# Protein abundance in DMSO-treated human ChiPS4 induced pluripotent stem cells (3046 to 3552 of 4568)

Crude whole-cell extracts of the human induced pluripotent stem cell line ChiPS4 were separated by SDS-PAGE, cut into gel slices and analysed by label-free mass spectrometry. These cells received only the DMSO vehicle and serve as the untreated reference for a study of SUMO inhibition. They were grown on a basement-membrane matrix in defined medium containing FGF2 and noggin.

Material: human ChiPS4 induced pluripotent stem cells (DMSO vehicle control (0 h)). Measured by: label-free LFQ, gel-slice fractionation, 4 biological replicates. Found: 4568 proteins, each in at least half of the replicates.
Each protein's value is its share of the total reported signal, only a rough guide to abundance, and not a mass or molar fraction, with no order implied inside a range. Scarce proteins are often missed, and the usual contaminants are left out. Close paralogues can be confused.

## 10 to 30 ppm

| Gene name | Name |
| --- | --- |
| AARS2 | Alanine--tRNA ligase, mitochondrial |
| ABRAXAS2 | BRISC complex subunit Abraxas 2 |
| ACAD8 | Isobutyryl-CoA dehydrogenase, mitochondrial |
| ACBD6 | Acyl-CoA-binding domain-containing protein 6 |
| ACOT8 | Acyl-coenzyme A thioesterase 8 |
| ACOX1 | Peroxisomal acyl-coenzyme A oxidase 1 |
| ADISSP | Adipose-secreted signaling protein |
| ADPGK | ADP-dependent glucokinase |
| AGO1 | Protein argonaute-1 |
| AK6 | Adenylate kinase isoenzyme 6 |
| ALDH6A1 | Methylmalonate-semialdehyde/malonate-semialdehyde dehydrogenase [acylating], mitochondrial |
| ALG11 | GDP-Man:Man(3)GlcNAc(2)-PP-Dol alpha-1,2-mannosyltransferase |
| ALG5 | Dolichyl-phosphate beta-glucosyltransferase |
| ALKBH7 | Alpha-ketoglutarate-dependent dioxygenase alkB homolog 7, mitochondrial |
| AMDHD2 | N-acetylglucosamine-6-phosphate deacetylase |
| AMT | Aminomethyltransferase, mitochondrial |
| ANKRD36B/ANKRD36 | Ankyrin repeat domain-containing protein 36B |
| ANKS1A | Ankyrin repeat and SAM domain-containing protein 1A |
| AP1S1 | AP-1 complex subunit sigma-1A |
| AP1S2 | AP-1 complex subunit sigma-2 |
| APLP2 | Amyloid beta precursor like protein 2 |
| ARFGAP3 | ADP-ribosylation factor GTPase-activating protein 3 |
| ARHGAP12 | Rho GTPase-activating protein 12 |
| ARHGAP32 | Rho GTPase-activating protein 32 |
| ARHGAP35 | Rho GTPase-activating protein 35 |
| ARL6IP5 | PRA1 family protein 3 |
| ARL8A | ADP-ribosylation factor-like protein 8A |
| ARMC9 | LisH domain-containing protein ARMC9 |
| ARMH3 | Armadillo-like helical domain-containing protein 3 |
| ARPC5 | Actin-related protein 2/3 complex subunit 5 |
| ASAH1 | Acid ceramidase |
| ASCC2 | Activating signal cointegrator 1 complex subunit 2 |
| ASF1B | Histone chaperone ASF1B |
| ATP5IF1 | ATPase inhibitor, mitochondrial |
| ATP6AP1 | V-type proton ATPase subunit S1 |
| ATRX | Transcriptional regulator ATRX |
| ATXN3 | Ataxin-3 |
| AUP1 | Lipid droplet-regulating VLDL assembly factor AUP1 |
| BAG3 | BAG family molecular chaperone regulator 3 |
| BAIAP2L1 | BAR/IMD domain-containing adapter protein 2-like 1 |
| BAZ1A | Bromodomain adjacent to zinc finger domain protein 1A |
| BCKDHA | 2-oxoisovalerate dehydrogenase subunit alpha, mitochondrial |
| BCL2L13 | Bcl-2-like protein 13 |
| BRD2 | Bromodomain-containing protein 2 |
| BUB1 | Mitotic checkpoint serine/threonine-protein kinase BUB1 |
| C9orf78 | Splicing factor C9orf78 |
| CA14 | Carbonic anhydrase 14 |
| CALB1 | Calbindin |
| CARS |  |
| CASP6 | Caspase-6 |
| CAV1 | Caveolin |
| CCDC12 | Coiled-coil domain-containing protein 12 |
| CCDC43 | Coiled-coil domain-containing protein 43 |
| CCDC50 | Coiled-coil domain-containing protein 50 |
| CCDC59 | Thyroid transcription factor 1-associated protein 26 |
| CCNH | Cyclin-H |
| CDC16 | Cell division cycle protein 16 homolog |
| CDCA5 | Sororin |
| CDS2 | Phosphatidate cytidylyltransferase 2 |
| CEMIP2 | Cell surface hyaluronidase CEMIP2 |
| CEP170B | Centrosomal protein of 170 kDa protein B |
| CERS4 | Ceramide synthase 4 |
| CERS6 | Ceramide synthase 6 |
| CHD2 | Chromodomain-helicase-DNA-binding protein 2 |
| CHRAC1 | Chromatin accessibility complex protein 1 |
| CHTF8 | Chromosome transmission fidelity protein 8 homolog |
| CKS2 | Cyclin-dependent kinases regulatory subunit 2 |
| CLCC1 | Chloride channel CLIC-like protein 1 |
| CLPTM1L | Lipid scramblase CLPTM1L |
| CMBL | Carboxymethylenebutenolidase homolog |
| COA3 | Cytochrome c oxidase assembly factor 3 homolog, mitochondrial |
| COIL | Coilin |
| COL6A2 | Collagen alpha-2(VI) chain |
| COPS7A | COP9 signalosome complex subunit 7a |
| COQ5 | 2-methoxy-6-polyprenyl-1,4-benzoquinol methylase, mitochondrial |
| COQ9 | Ubiquinone biosynthesis protein COQ9, mitochondrial |
| CSNK1D | Casein kinase I isoform delta |
| CUL5 | Cullin-5 |
| CWF19L1 | CWF19-like protein 1 |
| CYP20A1 | Cytochrome P450 20A1 |
| DCAKD | Dephospho-CoA kinase domain-containing protein |
| DCTD | Deoxycytidylate deaminase |
| DCTN3 | Dynactin subunit 3 |
| DCTN4 | Dynactin subunit 4 |
| DCUN1D1 | DCN1-like protein 1 |
| DDB2 | DNA damage-binding protein 2 |
| DDX43 | Probable ATP-dependent RNA helicase DDX43 |
| DDX51 | ATP-dependent RNA helicase DDX51 |
| DEGS1 | Sphingolipid delta(4)-desaturase DES1 |
| DHTKD1 | 2-oxoadipate dehydrogenase complex component E1 |
| DIAPH3 | Protein diaphanous homolog 3 |
| DIPK2A | Divergent protein kinase domain 2A |
| DLGAP4 | Disks large-associated protein 4 |
| DMXL1 | DmX-like protein 1 |
| DNAAF2 | Protein kintoun |
| DNPH1 | 5-hydroxymethyl-dUMP N-hydrolase |
| DOCK4 | Dedicator of cytokinesis protein 4 |
| DOCK6 | Dedicator of cytokinesis protein 6 |
| DPP9 | Dipeptidyl peptidase 9 |
| DUS2 | tRNA-dihydrouridine(20) synthase [NAD(P)+]-like |
| DUSP23 | Dual specificity protein phosphatase 23 |
| DVL2 | Segment polarity protein dishevelled homolog DVL-2 |
| ECD | Protein ecdysoneless homolog |
| ECI2 | Enoyl-CoA delta isomerase 2 |
| EDRF1 | Erythroid differentiation-related factor 1 |
| EFHD2 | EF-hand domain-containing protein D2 |
| EMC4 | ER membrane protein complex subunit 4 |
| EPS8L2 | Epidermal growth factor receptor kinase substrate 8-like protein 2 |
| ERBB2 | Receptor tyrosine-protein kinase erbB-2 |
| ERG28 | Ergosterol biosynthetic protein 28 homolog |
| ERVH48-1 | Suppressyn |
| EXOC1 | Exocyst complex component 1 |
| EXOC2 | Exocyst complex component 2 |
| EXOSC9 | Exosome complex component RRP45 |
| FADS1 | Acyl-CoA (8-3)-desaturase |
| FAM114A2 | Protein FAM114A2 |
| FAM210A | Protein FAM210A |
| FAM83D | Protein FAM83D |
| FARP1 | FERM, ARHGEF and pleckstrin domain-containing protein 1 |
| FASTKD5 | FAST kinase domain-containing protein 5, mitochondrial |
| FGD4 | FYVE, RhoGEF and PH domain-containing protein 4 |
| FIBP | Acidic fibroblast growth factor intracellular-binding protein |
| FMNL2 | Formin-like protein 2 |
| FNBP4 | Formin-binding protein 4 |
| FNTB | Protein farnesyltransferase subunit beta |
| FRAS1 | Extracellular matrix organizing protein FRAS1 |
| FREM2 | FRAS1-related extracellular matrix protein 2 |
| FRG1 | Protein FRG1 |
| FRYL | Protein furry homolog-like |
| FSTL1 | Follistatin-related protein 1 |
| FXR2 | RNA-binding protein FXR2 |
| GADD45GIP1 | Large ribosomal subunit protein mL64 |
| GALNT1 | Polypeptide N-acetylgalactosaminyltransferase 1 |
| GALNT3 | Polypeptide N-acetylgalactosaminyltransferase 3 |
| GAN | Gigaxonin |
| GAR1 | H/ACA ribonucleoprotein complex subunit 1 |
| GBE1 | 1,4-alpha-glucan-branching enzyme |
| GCA | Grancalcin |
| GDF15 | Growth/differentiation factor 15 |
| GEMIN6 | Gem-associated protein 6 |
| GEMIN7 | Gem-associated protein 7 |
| GID8 | Glucose-induced degradation protein 8 homolog |
| GLRX5 | Glutaredoxin-related protein 5, mitochondrial |
| GLTP | Glycolipid transfer protein |
| GNAI1 | Guanine nucleotide-binding protein G(i) subunit alpha-1 |
| GNL3L | Guanine nucleotide-binding protein-like 3-like protein |
| GOLGA5 | Golgin subfamily A member 5 |
| GOPC | Golgi-associated PDZ and coiled-coil motif-containing protein |
| GOSR1 | Golgi SNAP receptor complex member 1 |
| GOSR2 | Golgi SNAP receptor complex member 2 |
| GPAA1 | GPI-anchor transamidase component GPAA1 |
| GPATCH4 | G patch domain-containing protein 4 |
| GPC4 | Glypican-4 |
| GSK3A | Glycogen synthase kinase-3 alpha |
| GSPT2 | Eukaryotic peptide chain release factor GTP-binding subunit ERF3B |
| GSTM2 | Glutathione S-transferase Mu 2 |
| GSTT2B/GSTT2 | Glutathione S-transferase theta-2B |
| GTF2B | Transcription initiation factor IIB |
| GTF2H2C/GTF2H2 | General transcription factor IIH subunit 2-like protein |
| GTPBP10 | GTP-binding protein 10 |
| H1-0 | Histone H1.0 |
| HACL1 | 2-hydroxyacyl-CoA lyase 1 |
| HAUS8 | HAUS augmin-like complex subunit 8 |
| HDDC2 | 5'-deoxynucleotidase HDDC2 |
| HDGFL3 | Hepatoma-derived growth factor-related protein 3 |
| HDHD2 | Haloacid dehalogenase-like hydrolase domain-containing protein 2 |
| HIP1R | Huntingtin-interacting protein 1-related protein |
| HMGCL | Hydroxymethylglutaryl-CoA lyase, mitochondrial |
| HMGN2 | Non-histone chromosomal protein HMG-17 |
| HOMER1 | Homer protein homolog 1 |
| HOOK1 | Protein Hook homolog 1 |
| HSD17B11 | Estradiol 17-beta-dehydrogenase 11 |
| HSD17B7 | 3-keto-steroid reductase/17-beta-hydroxysteroid dehydrogenase 7 |
| HSPA13 | Heat shock 70 kDa protein 13 |
| HSPE1-MOB4 | 10 kDa heat shock protein, mitochondrial |
| HTRA2 | Serine protease HTRA2, mitochondrial |
| HYCC1 | Hyccin |
| IER3IP1 | Immediate early response 3-interacting protein 1 |
| IGSF8 | Immunoglobulin superfamily member 8 |
| INTS11 | Integrator complex subunit 11 |
| IPO8 | Importin-8 |
| ISCA2 | Iron-sulfur cluster assembly 2 homolog, mitochondrial |
| ITM2B | Integral membrane protein 2B |
| ITPR2 | Inositol 1,4,5-trisphosphate-gated calcium channel ITPR2 |
| ITPR3 | Inositol 1,4,5-trisphosphate-gated calcium channel ITPR3 |
| KAT7 | Histone acetyltransferase KAT7 |
| KDELR2 | ER lumen protein-retaining receptor 2 |
| KDM3A | Lysine-specific demethylase 3A |
| KDM5B | Lysine-specific demethylase 5B |
| KEAP1 | Kelch-like ECH-associated protein 1 |
| KIAA0319L | Dyslexia-associated protein KIAA0319-like protein |
| KIAA1217 | Sickle tail protein homolog |
| KIF21A | Kinesin-like protein KIF21A |
| KIN | DNA/RNA-binding protein KIN17 |
| KLC4 | Kinesin light chain 4 |
| KLF16 | Krueppel-like factor 16 |
| L1CAM | Neural cell adhesion molecule L1 |
| LAD1 | Ladinin-1 |
| LAGE3 | EKC/KEOPS complex subunit LAGE3 |
| LAMTOR2 | Ragulator complex protein LAMTOR2 |
| LARP4B | La-related protein 4B |
| LIMD1 | LIM domain-containing protein 1 |
| LLGL2 | LLGL scribble cell polarity complex component 2 |
| LLPH | Protein LLP homolog |
| LRATD2 | Protein LRATD2 |
| LRRC41 | Leucine-rich repeat-containing protein 41 |
| LZIC | Protein LZIC |
| MAD1L1 | Mitotic spindle assembly checkpoint protein MAD1 |
| MAGED1 | Melanoma-associated antigen D1 |
| MAN1B1 | Endoplasmic reticulum mannosyl-oligosaccharide 1,2-alpha-mannosidase |
| MAP2K7 | Dual specificity mitogen-activated protein kinase kinase 7 |
| MAP3K4 | Mitogen-activated protein kinase kinase kinase 4 |
| MAPKAPK2 | MAP kinase-activated protein kinase 2 |
| MASTL | Serine/threonine-protein kinase greatwall |
| MAVS | Mitochondrial antiviral-signaling protein |
| MCL1 | Induced myeloid leukemia cell differentiation protein Mcl-1 |
| MED15 | Mediator of RNA polymerase II transcription subunit 15 |
| METTL15 | 12S rRNA N(4)-cytidine methyltransferase METTL15 |
| METTL2B | tRNA N(3)-cytidine methyltransferase METTL2B |
| MFN1 | Mitofusin-1 |
| MIA2 | Melanoma inhibitory activity protein 2 |
| MICU1 | Calcium uptake protein 1, mitochondrial |
| MINPP1 | Multiple inositol polyphosphate phosphatase 1 |
| MIOS | GATOR2 complex protein MIOS |
| MMGT1 | ER membrane protein complex subunit 5 |
| MMUT | Methylmalonyl-CoA mutase, mitochondrial |
| MORC3 | MORC family CW-type zinc finger protein 3 |
| MPDU1 | Mannose-P-dolichol utilization defect 1 protein |
| MPI | Mannose-6-phosphate isomerase |
| MPRIP | Myosin phosphatase Rho-interacting protein |
| MRM3 | rRNA methyltransferase 3, mitochondrial |
| MRPL2 | Large ribosomal subunit protein uL2m |
| MRPL30 | Large ribosomal subunit protein uL30m |
| MRPL48 | Large ribosomal subunit protein mL48 |
| MRPL58 | Large ribosomal subunit protein mL62 |
| MRPS10 | Small ribosomal subunit protein uS10m |
| MRPS17 | Small ribosomal subunit protein uS17m |
| MRPS25 | Small ribosomal subunit protein mS25 |
| MSTO1 | Protein misato homolog 1 |
| MTPAP | Poly(A) RNA polymerase, mitochondrial |
| NAF1 | H/ACA ribonucleoprotein complex non-core subunit NAF1 |
| NAGA | Alpha-N-acetylgalactosaminidase |
| NAPG | Gamma-soluble NSF attachment protein |
| NCAPG2 | Condensin-2 complex subunit G2 |
| NCDN | Neurochondrin |
| NDUFAF3 | NADH dehydrogenase [ubiquinone] 1 alpha subcomplex assembly factor 3 |
| NDUFB3 | NADH dehydrogenase [ubiquinone] 1 beta subcomplex subunit 3 |
| NDUFS7 | NADH dehydrogenase [ubiquinone] iron-sulfur protein 7, mitochondrial |
| NEDD4L | E3 ubiquitin-protein ligase NEDD4-like |
| NFYC | Nuclear transcription factor Y subunit gamma |
| NISCH | Nischarin |
| NMD3 | 60S ribosomal export protein NMD3 |
| NMRAL1 | NmrA-like family domain-containing protein 1 |
| NOP10 | H/ACA ribonucleoprotein complex subunit 3 |
| NOPCHAP1 | NOP protein chaperone 1 |
| NOVA2 | RNA-binding protein Nova-2 |
| NPC1 | NPC intracellular cholesterol transporter 1 |
| NPC2 | NPC intracellular cholesterol transporter 2 |
| NPTN | Neuroplastin |
| NRK | Nik-related protein kinase |
| NRM | Nurim |
| NTHL1 | Endonuclease III-like protein 1 |
| NUF2 | Kinetochore protein Nuf2 |
| OARD1 | ADP-ribose glycohydrolase OARD1 |
| P4HA2 | Prolyl 4-hydroxylase subunit alpha-2 |
| PANK4 | 4'-phosphopantetheine phosphatase |
| PBXIP1 | Pre-B-cell leukemia transcription factor-interacting protein 1 |
| PC | Pyruvate carboxylase, mitochondrial |
| PCCA | Propionyl-CoA carboxylase alpha chain, mitochondrial |
| PCCB | Propionyl-CoA carboxylase beta chain, mitochondrial |
| PCYT2 | Ethanolamine-phosphate cytidylyltransferase |
| PDCD2 | Programmed cell death protein 2 |
| PDCL | Phosducin-like protein |
| PDP2 | [Pyruvate dehydrogenase [acetyl-transferring]]-phosphatase 2, mitochondrial |
| PDRG1 | p53 and DNA damage-regulated protein 1 |
| PDZD11 | PDZ domain-containing protein 11 |
| PEG10 | Retrotransposon-derived protein PEG10 |
| PEX14 | Peroxisomal membrane protein PEX14 |
| PEX19 | Peroxisomal biogenesis factor 19 |
| PFDN6 | Prefoldin subunit 6 |
| PFKFB2 | 6-phosphofructo-2-kinase/fructose-2,6-bisphosphatase 2 |
| PIMREG | Protein PIMREG |
| PIN4 | Peptidyl-prolyl cis-trans isomerase NIMA-interacting 4 |
| PIR | Pirin |
| PLBD2 | Putative phospholipase B-like 2 |
| PLEKHO2 | Pleckstrin homology domain-containing family O member 2 |
| POGLUT1 | Protein O-glucosyltransferase 1 |
| POGLUT2 | Protein O-glucosyltransferase 2 |
| POLE3 | DNA polymerase epsilon subunit 3 |
| POLR2G | DNA-directed RNA polymerase II subunit RPB7 |
| POLR3B | DNA-directed RNA polymerase III subunit RPC2 |
| POLR3F | DNA-directed RNA polymerase III subunit RPC6 |
| POLRMT | DNA-directed RNA polymerase, mitochondrial |
| PON2 | Serum paraoxonase/arylesterase 2 |
| PPIP5K2 | Inositol hexakisphosphate and diphosphoinositol-pentakisphosphate kinase 2 |
| PPP1R10 | Serine/threonine-protein phosphatase 1 regulatory subunit 10 |
| PPWD1 | Peptidylprolyl isomerase domain and WD repeat-containing protein 1 |
| PRPF38B | Pre-mRNA-splicing factor 38B |
| PRPF39 | Pre-mRNA-processing factor 39 |
| PRR12 | Proline-rich protein 12 |
| PRSS8 | Prostasin |
| PSMD10 | 26S proteasome non-ATPase regulatory subunit 10 |
| PSMD9 | 26S proteasome non-ATPase regulatory subunit 9 |
| PSMG3 | Proteasome assembly chaperone 3 |
| PSMG4 | Proteasome assembly chaperone 4 |
| PSRC1 | Proline/serine-rich coiled-coil protein 1 |
| PTAR1 | Protein prenyltransferase alpha subunit repeat-containing protein 1 |
| PTTG1 | Securin |
| PUDP | Pseudouridine-5'-phosphatase |
| PURA | Transcriptional activator protein Pur-alpha |
| RAB35 | Ras-related protein Rab-35 |
| RAB39A | Ras-related protein Rab-39A |
| RAB43 | Ras-related protein Rab-43 |
| RAB4A | Ras-related protein Rab-4A |
| RAB8B | Ras-related protein Rab-8B |
| RABAC1 | Prenylated Rab acceptor protein 1 |
| RAD51AP1 | RAD51-associated protein 1 |
| RAD54L2 | Helicase ARIP4 |
| RAF1 | RAF proto-oncogene serine/threonine-protein kinase |
| RAI14 | Ankycorbin |
| RANGRF | Ran guanine nucleotide release factor |
| RBBP5 | Retinoblastoma-binding protein 5 |
| RBBP6 | E3 ubiquitin-protein ligase RBBP6 |
| RBFOX2 | RNA binding protein fox-1 homolog 2 |
| RBM6 | RNA-binding protein 6 |
| RCOR1 | REST corepressor 1 |
| RDH13 | Retinol dehydrogenase 13 |
| RDH14 | Retinol dehydrogenase 14 |
| REEP6 | Receptor expression-enhancing protein 6 |
| RETREG3 | Reticulophagy regulator 3 |
| RGPD3 | RanBP2-like and GRIP domain-containing protein 3 |
| RGPD8/RGPD5 | RANBP2-like and GRIP domain-containing protein 8 |
| RHOG | Rho-related GTP-binding protein RhoG |
| RIMOC1 | RAB7A-interacting MON1-CCZ1 complex subunit 1 |
| RMDN1 | Regulator of microtubule dynamics protein 1 |
| RNF214 | RING finger protein 214 |
| RNF5 | E3 ubiquitin-protein ligase RNF5 |
| RPF1 | Ribosome production factor 1 |
| RPL39P5/RPL39 | Putative ribosomal protein eL39-like 5 |
| RPP38 | Ribonuclease P protein subunit p38 |
| RPS19BP1 | Active regulator of SIRT1 |
| RPUSD2 | Pseudouridylate synthase RPUSD2 |
| RRAGA | Ras-related GTP-binding protein A |
| RSRC2 | Arginine/serine-rich coiled-coil protein 2 |
| RWDD1 | RWD domain-containing protein 1 |
| RYBP | RING1 and YY1-binding protein |
| S100A13 | Protein S100-A13 |
| SALL3 | Sal-like protein 3 |
| SCAF1 | Splicing factor, arginine/serine-rich 19 |
| SCAMP2 | Secretory carrier-associated membrane protein 2 |
| SCARB2 | Lysosome membrane protein 2 |
| SCCPDH | Saccharopine dehydrogenase-like oxidoreductase |
| SCPEP1 | Retinoid-inducible serine carboxypeptidase |
| SCYL1 | N-terminal kinase-like protein |
| SDE2 | Splicing regulator SDE2 |
| SDHC | Succinate dehydrogenase cytochrome b560 subunit, mitochondrial |
| SEC24D | Protein transport protein Sec24D |
| SETD1A | Histone-lysine N-methyltransferase SETD1A |
| SFN | 14-3-3 protein sigma |
| SFSWAP | Splicing factor, suppressor of white-apricot homolog |
| SH3BP1/BARGIN | SH3 domain-binding protein 1 |
| SHTN1 | Shootin-1 |
| SIRT5 | NAD-dependent protein deacylase sirtuin-5, mitochondrial |
| SLC12A2 | Solute carrier family 12 member 2 |
| SLC35A4 | SLC35A4 upstream open reading frame protein |
| SLC7A1 | High affinity cationic amino acid transporter 1 |
| SMAD2/SMAD3 | Mothers against decapentaplegic homolog 2 |
| SMC5 | Structural maintenance of chromosomes protein 5 |
| SMC6 | Structural maintenance of chromosomes protein 6 |
| SMPDL3B | Acid sphingomyelinase-like phosphodiesterase 3b |
| SMYD5 | Protein-lysine N-trimethyltransferase SMYD5 |
| SNAP29 | Synaptosomal-associated protein 29 |
| SNAPIN | SNARE-associated protein Snapin |
| SNX9 | Sorting nexin-9 |
| SPECC1L | Cytospin-A |
| SPEN | Msx2-interacting protein |
| SPIN1 | Spindlin-1 |
| SPR | Sepiapterin reductase |
| SPRYD4 | SPRY domain-containing protein 4 |
| SQSTM1 | Sequestosome-1 |
| SRFBP1 | Serum response factor-binding protein 1 |
| SRPK2 | SRSF protein kinase 2 |
| SSU72 | RNA polymerase II subunit A C-terminal domain phosphatase SSU72 |
| STARD7 | StAR-related lipid transfer protein 7, mitochondrial |
| STX3 | Syntaxin-3 |
| STX6 | Syntaxin-6 |
| STXBP3 | Syntaxin-binding protein 3 |
| SULT1A4/SULT1A3 | Sulfotransferase 1A4 |
| SUPT4H1 | Transcription elongation factor SPT4 |
| SURF1 | Surfeit locus protein 1 |
| SUZ12 | Polycomb protein SUZ12 |
| SYF2 | Pre-mRNA-splicing factor SYF2 |
| SYNGR1 | Synaptogyrin-1 |
| TAF4 | Transcription initiation factor TFIID subunit 4 |
| TAMM41 | Phosphatidate cytidylyltransferase, mitochondrial |
| TARBP2 | RISC-loading complex subunit TARBP2 |
| TASOR2 | Protein TASOR 2 |
| TBC1D13 | TBC1 domain family member 13 |
| TBL1XR1 | F-box-like/WD repeat-containing protein TBL1XR1 |
| TCF20 | Transcription factor 20 |
| TGOLN2 | Trans-Golgi network integral membrane protein 2 |
| THOC7 | THO complex subunit 7 |
| TIMM22 | Mitochondrial import inner membrane translocase subunit Tim22 |
| TIMM29 | Mitochondrial import inner membrane translocase subunit Tim29 |
| TIMM8A | Mitochondrial import inner membrane translocase subunit Tim8 A |
| TIMMDC1 | Complex I assembly factor TIMMDC1, mitochondrial |
| TJP3 | Tight junction protein ZO-3 |
| TM9SF4 | Transmembrane 9 superfamily member 4 |
| TMED4 | Transmembrane emp24 domain-containing protein 4 |
| TMF1 | TATA element modulatory factor |
| TNFAIP8 | Tumor necrosis factor alpha-induced protein 8 |
| TNS3 | Tensin-3 |
| TOLLIP | Toll-interacting protein |
| TOR1AIP2 | Torsin-1A-interacting protein 2 |
| TP53I11 | Tumor protein p53-inducible protein 11 |
| TPD52 | Tumor protein D52 |
| TPMT | Thiopurine S-methyltransferase |
| TRAPPC5 | Trafficking protein particle complex subunit 5 |
| TRAPPC6B | Trafficking protein particle complex subunit 6B |
| TRMT1L | tRNA (guanine(27)-N(2))-dimethyltransferase |
| TRMT61A | tRNA (adenine(58)-N(1))-methyltransferase catalytic subunit TRMT61A |
| TRPT1 | tRNA 2'-phosphotransferase 1 |
| TTC27 | Tetratricopeptide repeat protein 27 |
| TTC9C | Tetratricopeptide repeat protein 9C |
| TXN2 | Thioredoxin, mitochondrial |
| UAP1L1 | UDP-N-acetylhexosamine pyrophosphorylase-like protein 1 |
| UBAC1 | Ubiquitin-associated domain-containing protein 1 |
| UBE2Q1 | Ubiquitin-conjugating enzyme E2 Q1 |
| UBE2T | Ubiquitin-conjugating enzyme E2 T |
| UBE4A | Ubiquitin conjugation factor E4 A |
| UBL4A | Ubiquitin-like protein 4A |
| UHRF1 | E3 ubiquitin-protein ligase UHRF1 |
| USP15 | Ubiquitin carboxyl-terminal hydrolase 15 |
| USP36 | Ubiquitin carboxyl-terminal hydrolase 36 |
| UTP25 | U3 small nucleolar RNA-associated protein 25 homolog |
| VAMP3 | Vesicle-associated membrane protein 3 |
| VCPIP1 | Deubiquitinating protein VCPIP1 |
| VKORC1L1 | Vitamin K epoxide reductase complex subunit 1-like protein 1 |
| VPS13C | Intermembrane lipid transfer protein VPS13C |
| VPS26B | Vacuolar protein sorting-associated protein 26B |
| VPS28 | Vacuolar protein sorting-associated protein 28 homolog |
| WBP2 | WW domain-binding protein 2 |
| WDR11 | WD repeat-containing protein 11 |
| WDR41 | WD repeat-containing protein 41 |
| WDR55 | WD repeat-containing protein 55 |
| WDR62 | WD repeat-containing protein 62 |
| WEE1 | Wee1-like protein kinase |
| WNK2 | Serine/threonine-protein kinase WNK2 |
| WNK3 | Serine/threonine-protein kinase WNK3 |
| WRN | Bifunctional 3'-5' exonuclease/ATP-dependent helicase WRN |
| WTAP | Pre-mRNA-splicing regulator WTAP |
| XPC | DNA repair protein complementing XP-C cells |
| XPO6 | Exportin-6 |
| YBX2 | Y-box-binding protein 2 |
| YEATS4 | YEATS domain-containing protein 4 |
| YIF1B | Protein YIF1B |
| YJU2 | Splicing factor YJU2 |
| ZNF185 | Zinc finger protein 185 |
| ZNF770 | Zinc finger protein 770 |
| ZNF787 | Zinc finger protein 787 |
| ZRANB2 | Zinc finger Ran-binding domain-containing protein 2 |
| ZWINT | Outer kinetochore KNL1 complex subunit ZWINT |

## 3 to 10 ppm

| Symbol | Protein |
| --- | --- |
| AIF1L | Allograft inflammatory factor 1-like |
| AKT1S1 | Proline-rich AKT1 substrate 1 |
| ARHGAP17 | Rho GTPase-activating protein 17 |
| ARIH1 | E3 ubiquitin-protein ligase ARIH1 |
| C1GALT1 | Glycoprotein-N-acetylgalactosamine 3-beta-galactosyltransferase 1 |
| CAMLG | Guided entry of tail-anchored proteins factor CAMLG |
| CCDC134 | Coiled-coil domain-containing protein 134 |
| CCDC25 | Coiled-coil domain-containing protein 25 |
| CLP1 | Polyribonucleotide 5'-hydroxyl-kinase Clp1 |
| CMTR1 | Cap-specific mRNA (nucleoside-2'-O-)-methyltransferase 1 |
| COG4 | Conserved oligomeric Golgi complex subunit 4 |
| CTSB | Cathepsin B |
| DENND4C | DENN domain-containing protein 4C |
| DYNLL2 | Dynein light chain 2, cytoplasmic |
| FAM169A | Soluble lamin-associated protein of 75 kDa |
| FBXL18 | F-box/LRR-repeat protein 18 |
| GINS1 | DNA replication complex GINS protein PSF1 |
| GUK1 | Guanylate kinase |
| HEXA | Beta-hexosaminidase subunit alpha |
| IBA57 | Iron-sulfur cluster assembly factor IBA57, mitochondrial |
| IFT27 | Intraflagellar transport protein 27 homolog |
| ISY1 | Pre-mRNA-splicing factor ISY1 homolog |
| JADE1 | Protein Jade-1 |
| KDM2B | Lysine-specific demethylase 2B |
| KIAA2013 | Uncharacterized protein KIAA2013 |
| KTI12 | Protein KTI12 homolog |
| MAPKAPK3 | MAP kinase-activated protein kinase 3 |
| MARK3 | MAP/microtubule affinity-regulating kinase 3 |
| MINK1 | Misshapen-like kinase 1 |
| MRPS14 | Small ribosomal subunit protein uS14m |
| MRPS6 | Small ribosomal subunit protein bS6m |
| MYL6B | Myosin light chain 6B |
| NHP2 | H/ACA ribonucleoprotein complex subunit 2 |
| NNT | NAD(P) transhydrogenase, mitochondrial |
| OLFML3 | Olfactomedin-like protein 3 |
| PISD | Phosphatidylserine decarboxylase proenzyme, mitochondrial |
| REXO4 | RNA exonuclease 4 |
| RIPK1 | Receptor-interacting serine/threonine-protein kinase 1 |
| RNASEH2B | Ribonuclease H2 subunit B |
| RPIA | Ribose-5-phosphate isomerase |
| SUPV3L1 | ATP-dependent RNA helicase SUPV3L1, mitochondrial |
| TPRKB | EKC/KEOPS complex subunit TPRKB |
| VPS13A | Intermembrane lipid transfer protein VPS13A |
| ZBTB8OS | Protein archease |
| ZWILCH | Protein zwilch homolog |